Pectin acetylesterase 8 (PAE8), Arabidopsis thaliana

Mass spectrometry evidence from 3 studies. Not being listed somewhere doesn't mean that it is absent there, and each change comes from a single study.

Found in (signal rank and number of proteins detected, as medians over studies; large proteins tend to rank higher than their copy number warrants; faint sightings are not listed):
- leaf	rank 2300 of 4300 (1 study)
- whole plant	rank 4700 of 10000 (1 study)

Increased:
- Albugo candida Nc2 infection (10 days) vs uninfected [apoplastic fluid from leaves of Arabidopsis thaliana]: 3.2x (n=3)